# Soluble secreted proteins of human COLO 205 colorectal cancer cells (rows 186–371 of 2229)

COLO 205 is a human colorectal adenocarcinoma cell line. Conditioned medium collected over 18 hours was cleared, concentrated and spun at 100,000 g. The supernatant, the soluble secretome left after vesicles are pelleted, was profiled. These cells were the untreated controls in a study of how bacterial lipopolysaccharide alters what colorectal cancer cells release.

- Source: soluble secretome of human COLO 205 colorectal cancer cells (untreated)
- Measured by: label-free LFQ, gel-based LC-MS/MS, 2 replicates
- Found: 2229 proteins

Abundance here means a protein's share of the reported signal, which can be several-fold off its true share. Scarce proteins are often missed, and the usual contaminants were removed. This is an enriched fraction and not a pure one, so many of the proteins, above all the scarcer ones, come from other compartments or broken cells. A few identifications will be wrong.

Gene name	Accession	Protein name	Amount (ppm)	Known location
CTNNA1/CTNNA3	P35221	Catenin alpha-1	1000	cytoplasm and cytoskeleton
HSPA4	P34932	Heat shock 70 kDa protein 4	1000	cytoplasm
PGD	P52209	6-phosphogluconate dehydrogenase, decarboxylating	1000	cytoplasm
SFPQ	P23246	Splicing factor, proline- and glutamine-rich	1000	nucleus and cytoplasm
RAC1	P63000	Ras-related C3 botulinum toxin substrate 1	1000	cell membrane and melanosome
PVR	P15151	Poliovirus receptor	1000	cell membrane and secreted
HMGB2	P26583	High mobility group protein B2	1000	nucleus and chromosome
CTSH	P09668	Pro-cathepsin H	1000	lysosome
DAG1	Q14118	Dystroglycan 1	1000	secreted and extracellular space
CHID1	Q9BWS9	Chitinase domain-containing protein 1	990	secreted and lysosome
CALR	P27797	Calreticulin	990	endoplasmic reticulum and cytoplasm
HSPD1	P10809	60 kDa heat shock protein, mitochondrial	990	mitochondrion
HNRNPAB	Q99729	Heterogeneous nuclear ribonucleoprotein A/B	990	nucleus and cytoplasm
PRSS22	Q9GZN4	Brain-specific serine protease 4	990	secreted
HDGF	P51858	Hepatoma-derived growth factor	980	nucleus and cytoplasm
MDK	P21741	Midkine	980	secreted
CMBL	Q96DG6	Carboxymethylenebutenolidase homolog	980	cytoplasm and cytosol
HSPA6/HSPA7	P17066	Heat shock 70 kDa protein 6	970	
RBMX	P38159	RNA-binding motif protein, X chromosome	970	nucleus
PTPRF	P10586	Receptor-type tyrosine-protein phosphatase F	960	membrane
YWHAH	Q04917	14-3-3 protein eta	960	
SERPINE2	P07093	Glia-derived nexin	960	secreted and extracellular space
PCBP1/PCBP4	Q15365	Poly(rC)-binding protein 1	950	nucleus and cytoplasm
CCT8	P50990	T-complex protein 1 subunit theta	950	cytoplasm and cytoskeleton
CTSA	P10619	Lysosomal protective protein	940	lysosome
IGFBP2	P18065	Insulin-like growth factor-binding protein 2	940	secreted
ACTA1/ACTC1/ACTG2/…	P68133	Actin, alpha skeletal muscle	930	cytoplasm and cytoskeleton
TFRC/TFR2	P02786	Transferrin receptor protein 1	930	cell membrane and melanosome
LGALS4	P56470	Galectin-4	930	
FLNA	P21333	Filamin-A	920	cytoplasm and cell cortex
TCP1	P17987	T-complex protein 1 subunit alpha	920	cytoplasm and cytosol
GOT2	P00505	Aspartate aminotransferase, mitochondrial	920	mitochondrion and cell membrane
PDIA6	Q15084	Protein disulfide-isomerase A6	910	endoplasmic reticulum and cell membrane
UBE2N	P61088	Ubiquitin-conjugating enzyme E2 N	910	nucleus and cytoplasm
ANXA2/ANXA2P2	P07355	Annexin A2	910	secreted and extracellular space
PSMB4	P28070	Proteasome subunit beta type-4	910	cytoplasm and nucleus
PABPC1/PABPC3/PABPC5	P11940	Polyadenylate-binding protein 1	910	cytoplasm and stress granule
XRCC6	P12956	X-ray repair cross-complementing protein 6	900	nucleus and chromosome
JUP	F5GWP8	Junction plakoglobin	890	
PSMA2	P25787	Proteasome subunit alpha type-2	880	cytoplasm and nucleus
NUDT21	O43809	Cleavage and polyadenylation specificity factor subunit 5	870	nucleus and cytoplasm
CLU	P10909	Clusterin	870	secreted and cytoplasm
THBS1	P07996	Thrombospondin-1	860	secreted and cell surface
MYL6	P60660	Myosin light polypeptide 6	850	
KLK11	Q9UBX7	Kallikrein-11	850	secreted and Golgi
LRG1	P02750	Leucine-rich alpha-2-glycoprotein	850	secreted
CD44	P16070	CD44 antigen	840	cell membrane and cell projection
CCT2	P78371	T-complex protein 1 subunit beta	840	cytoplasm
CSTB	P04080	Cystatin-B	840	cytoplasm and nucleus
AK2	P54819	Adenylate kinase 2, mitochondrial	830	mitochondrion
CACYBP	Q9HB71	Calcyclin-binding protein	820	nucleus and cytoplasm
XRCC5	P13010	X-ray repair cross-complementing protein 5	820	nucleus and nucleolus
AKR1C3	P42330	Aldo-keto reductase family 1 member C3	820	cytoplasm
CD9	P21926	CD9 antigen	810	cell membrane and membrane
HNRNPF	P52597	Heterogeneous nuclear ribonucleoprotein F	800	nucleus and nucleoplasm
DDB1	Q16531	DNA damage-binding protein 1	800	cytoplasm and nucleus
ANP32B	Q92688	Acidic leucine-rich nuclear phosphoprotein 32 family member B	800	nucleus and cytoplasm
TFPI	P10646	Tissue factor pathway inhibitor	790	secreted and microsome membrane
SEMA3C	Q99985	Semaphorin-3C	780	secreted
RCC2	Q9P258	Protein RCC2	770	nucleus and nucleolus
CCT3	P49368	T-complex protein 1 subunit gamma	770	cytoplasm
PTBP1	P26599	Polypyrimidine tract-binding protein 1	770	nucleus
CAP1/CAP2	Q01518	Adenylyl cyclase-associated protein 1	770	cell membrane
ILF3	Q12906	Interleukin enhancer-binding factor 3	760	nucleus and nucleolus
RAB11B/RAB11A	Q15907	Ras-related protein Rab-11B	760	recycling endosome membrane and cytoplasmic vesicle
LMNB1	P20700	Lamin-B1	760	nucleus
ACTN1	P12814	Alpha-actinin-1	750	cytoplasm and cytoskeleton
PAM	P19021	Peptidyl-glycine alpha-amidating monooxygenase	750	cytoplasmic vesicle and secretory vesicle membrane
SLC39A10	Q9ULF5	Zinc transporter ZIP10	750	cell membrane and apical cell membrane
HNRNPA3	P51991	Heterogeneous nuclear ribonucleoprotein A3	740	nucleus
TARS1/TARS2	P26639	Threonine--tRNA ligase 1, cytoplasmic	740	cytoplasm
WDR1	O75083	WD repeat-containing protein 1	730	cytoplasm and cytoskeleton
SERPINB1/SERPINI2	P30740	Leukocyte elastase inhibitor	730	secreted and cytoplasm
NPEPPS/NPEPPSL1	P55786	Puromycin-sensitive aminopeptidase	730	cytoplasm and cytosol
SORD	Q00796	Sorbitol dehydrogenase	730	mitochondrion and cell projection
PSMB3	P49720	Proteasome subunit beta type-3	720	cytoplasm and nucleus
CYRIB/CYRIA	Q9NUQ9	CYFIP-related Rac1 interactor B	720	membrane and mitochondrion
NUDC	Q9Y266	Nuclear migration protein nudC	720	cytoplasm and cytoskeleton
GM2A	P17900	Ganglioside GM2 activator	720	lysosome
CAPG	P40121	Macrophage-capping protein	710	nucleus and cytoplasm
ACLY	P53396	ATP-citrate synthase	700	cytoplasm and cytosol
LSR	Q86X29	Lipolysis-stimulated lipoprotein receptor	700	cell membrane and cell junction
TSN	Q15631	Translin	680	cytoplasm and nucleus
HNRNPC/HNRNPCL1	P07910	Heterogeneous nuclear ribonucleoproteins C1/C2	680	nucleus
MESD	Q14696	LRP chaperone MESD	680	endoplasmic reticulum
ADAM10	O14672	Disintegrin and metalloproteinase domain-containing protein 10	680	cell membrane and Golgi
SNRPA	P09012	U1 small nuclear ribonucleoprotein A	680	nucleus
UBE2V1	Q13404	Ubiquitin-conjugating enzyme E2 variant 1	680	nucleus
CCT5	P48643	T-complex protein 1 subunit epsilon	660	cytoplasm and cytoskeleton
NME1	P15531	Nucleoside diphosphate kinase A	660	cytoplasm and nucleus
PRDX3	P30048	Thioredoxin-dependent peroxide reductase, mitochondrial	660	mitochondrion and cytoplasm
S100A11	P31949	Protein S100-A11	660	cytoplasm and nucleus
PSMB7	Q99436	Proteasome subunit beta type-7	660	cytoplasm and nucleus
FAM3C	Q92520	Protein FAM3C	660	secreted and cytoplasmic vesicle
MOB4	Q9Y3A3	MOB-like protein phocein	660	cytoplasm and perinuclear region
PRDX5	P30044	Peroxiredoxin-5, mitochondrial	650	mitochondrion and cytoplasm
CAPZB	P47756	F-actin-capping protein subunit beta	640	cytoplasm and cytoskeleton
AHNAK	Q09666	Neuroblast differentiation-associated protein AHNAK	640	nucleus
CTSB	P07858	Cathepsin B	640	lysosome and melanosome
GPC4/GPC6	O75487	Glypican-4	630	cell membrane and secreted
UBE2I	P63279	SUMO-conjugating enzyme UBC9	620	nucleus and cytoplasm
EPRS1	P07814	Bifunctional glutamate/proline--tRNA ligase	620	cytoplasm and cytosol
PAICS	P22234	Bifunctional phosphoribosylaminoimidazole carboxylase/phosphoribosylaminoimidazole succinocarboxamide synthetase	620	
PCMT1	P22061	Protein-L-isoaspartate(D-aspartate) O-methyltransferase	620	cytoplasm and cytosol
PSMA4	P25789	Proteasome subunit alpha type-4	620	cytoplasm and nucleus
NUDT5	Q9UKK9	ADP-sugar pyrophosphatase	610	nucleus
PCNA	P12004	Proliferating cell nuclear antigen	610	nucleus
AARS1	P49588	Alanine--tRNA ligase, cytoplasmic	600	cytoplasm and nucleus
DPP3	Q9NY33	Dipeptidyl peptidase 3	600	cytoplasm and cytosol
HNRNPL	P14866	Heterogeneous nuclear ribonucleoprotein L	600	nucleus and nucleoplasm
NEU1	Q99519	Sialidase-1	600	lysosome and cell membrane
ANP32A/ANP32D/ANP32CP	P39687	Acidic leucine-rich nuclear phosphoprotein 32 family member A	590	nucleus and cytoplasm
SLPI	P03973	Antileukoproteinase	590	secreted
CEMIP	Q8WUJ3	Cell migration-inducing and hyaluronan-binding protein	580	nucleus and cytoplasm
CA12	O43570	Carbonic anhydrase 12	580	membrane and cell membrane
HPRT1	P00492	Hypoxanthine-guanine phosphoribosyltransferase	580	cytoplasm
S100A10	P60903	Protein S100-A10	580	
GARS1	P41250	Glycine--tRNA ligase	580	cytoplasm and cell projection
CA9	Q16790	Carbonic anhydrase 9	580	nucleus and nucleolus
GGCT	O75223	Gamma-glutamylcyclotransferase	570	
GOT1	P17174	Aspartate aminotransferase, cytoplasmic	570	cytoplasm
JAG1	P78504	Protein jagged-1	570	membrane and cell membrane
CCT6A	P40227	T-complex protein 1 subunit zeta	570	cytoplasm
NQO1	P15559	NAD(P)H dehydrogenase [quinone] 1	570	cytoplasm and cytosol
NECTIN2	Q92692	Nectin-2	570	cell membrane
LTA4H	P09960	Leukotriene A-4 hydrolase	560	cytoplasm
LGMN	Q99538	Legumain	560	lysosome
SND1	Q7KZF4	Staphylococcal nuclease domain-containing protein 1	560	cytoplasm and nucleus
MAT2A	P31153	S-adenosylmethionine synthase isoform type-2	560	
ATIC	P31939	Bifunctional purine biosynthesis protein ATIC	560	cytoplasm and cytosol
RACK1	P63244	Small ribosomal subunit protein RACK1	550	cell membrane and cytoplasm
CCT7	Q99832	T-complex protein 1 subunit eta	550	cytoplasm
TNFRSF21	O75509	Tumor necrosis factor receptor superfamily member 21	550	cell membrane
PSME2	Q9UL46	Proteasome activator complex subunit 2	550	
MAN1A1	P33908	Mannosyl-oligosaccharide 1,2-alpha-mannosidase IA	550	Golgi
TBCA	O75347	Tubulin-specific chaperone A	550	cytoplasm and cytoskeleton
YBX1	P67809	Y-box-binding protein 1	550	cytoplasm and nucleus
DDAH1	O94760	N(G),N(G)-dimethylarginine dimethylaminohydrolase 1	540	
FKBP4	Q02790	Peptidyl-prolyl cis-trans isomerase FKBP4	540	cytoplasm and cytosol
CAPZA1	P52907	F-actin-capping protein subunit alpha-1	530	cytoplasm and cytoskeleton
GSR	P00390	Glutathione reductase, mitochondrial	530	mitochondrion and cytoplasm
CCT4	P50991	T-complex protein 1 subunit delta	530	cytoplasm and melanosome
SEMA3B	Q13214	Semaphorin-3B	530	secreted and endoplasmic reticulum
DDT/DDTL	P30046	D-dopachrome decarboxylase	520	cytoplasm
CAND1/CAND2	Q86VP6	Cullin-associated NEDD8-dissociated protein 1	520	cytoplasm and nucleus
RAB7A	P51149	Ras-related protein Rab-7a	520	cytoplasmic vesicle and phagosome membrane
EXT2	Q93063	Exostosin-2	510	Golgi and endoplasmic reticulum
CANT1	Q8WVQ1	Soluble calcium-activated nucleotidase 1	510	endoplasmic reticulum and Golgi
SOD1	P00441	Superoxide dismutase [Cu-Zn]	510	cytoplasm and nucleus
PGLS	O95336	6-phosphogluconolactonase	510	cytoplasm
PCDH1	Q08174	Protocadherin-1	510	cell junction and cell membrane
RPL5	P46777	Large ribosomal subunit protein uL18	510	cytoplasm and nucleus
NEO1	Q92859	Neogenin	510	cell membrane
SNRPD3	P62318	Small nuclear ribonucleoprotein Sm D3	500	cytoplasm and cytosol
GLOD4	Q9HC38	Glyoxalase domain-containing protein 4	500	mitochondrion
RPS3	P23396	Small ribosomal subunit protein uS3	490	cytoplasm and nucleus
DKK1/DKK2	O94907	Dickkopf-related protein 1	490	secreted
AOC1	P19801	Diamine oxidase [copper-containing]	490	secreted and extracellular space
ILF2	Q12905	Interleukin enhancer-binding factor 2	490	nucleus and nucleolus
SLC3A2	P08195	Amino acid transporter heavy chain SLC3A2	480	apical cell membrane and cell membrane
APOE	P02649	Apolipoprotein E	480	secreted and extracellular space
LMAN2	Q12907	Vesicular integral-membrane protein VIP36	480	endoplasmic reticulum and Golgi
DHX9	Q08211	ATP-dependent RNA helicase A	480	nucleus and nucleoplasm
ARPC2	O15144	Actin-related protein 2/3 complex subunit 2	480	cytoplasm and cytoskeleton
CRYZ	Q08257	Quinone oxidoreductase	480	cytoplasm
EPCAM	P16422	Epithelial cell adhesion molecule	470	lateral cell membrane and cell junction
MAGOHB	Q96A72	Protein mago nashi homolog 2	470	nucleus
ST14	Q9Y5Y6	Suppressor of tumorigenicity 14 protein	470	membrane
PSMB8	P28062	Proteasome subunit beta type-8	470	cytoplasm and nucleus
SNRPB/SNRPN	P14678	Small nuclear ribonucleoprotein-associated proteins B and B'	460	cytoplasm and cytosol
AKR1A1	P14550	Aldo-keto reductase family 1 member A1	460	cytoplasm and cytosol
DSTN	P60981	Destrin	460	
OTUB1	Q96FW1	Ubiquitin thioesterase OTUB1	460	cytoplasm
ST13/ST13P5/ST13P4	P50502	Hsc70-interacting protein	460	cytoplasm
CBR1	P16152	Carbonyl reductase [NADPH] 1	450	cytoplasm
WARS1	P23381	Tryptophan--tRNA ligase, cytoplasmic	450	cytoplasm
ELAVL1/ELAVL2/ELAVL4	Q15717	ELAV-like protein 1	440	cytoplasm and nucleus
TWF1	Q12792	Twinfilin-1	440	cytoplasm and cytoskeleton
DUT	P33316	Deoxyuridine 5'-triphosphate nucleotidohydrolase, mitochondrial	440	nucleus and mitochondrion
SEPTIN2	Q15019	Septin-2	440	cytoplasm and cytoskeleton
RPLP0/RPLP0P6	P05388	Large ribosomal subunit protein uL10	440	nucleus and cytoplasm
RANBP1	P43487	Ran-specific GTPase-activating protein	440	
PRKCSH	P14314	Glucosidase 2 subunit beta	440	endoplasmic reticulum
RNH1	P13489	Ribonuclease inhibitor	440	cytoplasm and nucleus
IPO5	O00410	Importin-5	440	cytoplasm and nucleus
TUBB/TUBB8B	P07437	Tubulin beta chain	440	cytoplasm and cytoskeleton